GFM2, Ribosome-releasing factor 2, mitochondrial in Chlorocebus sabaeus [A0A0D9RSG1]

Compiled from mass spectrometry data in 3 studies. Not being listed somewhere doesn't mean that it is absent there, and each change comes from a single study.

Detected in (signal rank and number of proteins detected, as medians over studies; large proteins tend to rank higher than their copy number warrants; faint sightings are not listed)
• Vero E6 cells (Chlorocebus sabaeus with Severe acute respiratory syndrome coronavirus 2) [#2500 of 5200 (2 studies, 1900 to 3100)]
• Vero E6 cells [#2500 of 5100 (2 studies, 1600 to 3300)]
• COS-7 cells [#4200 of 7900 (1 study)]